CD630_25120 (PTS system, glucose-like IIA component), Clostridioides difficile [Q182J6]

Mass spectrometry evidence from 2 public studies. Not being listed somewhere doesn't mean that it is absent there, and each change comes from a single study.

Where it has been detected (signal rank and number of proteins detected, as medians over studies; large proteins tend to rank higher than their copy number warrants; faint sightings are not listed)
  cultured cells — #660 of 1700 (2 studies, 660 to 670)
  cultured cells (Clostridioides difficile with Agathobacter rectalis) — #1000 of 1700 (1 study)

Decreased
  Clostridioides difficile 630 grown anaerobically in mGAM medium; co-culture with Agathobacter rectalis vs mono-culture: 2x (n=4)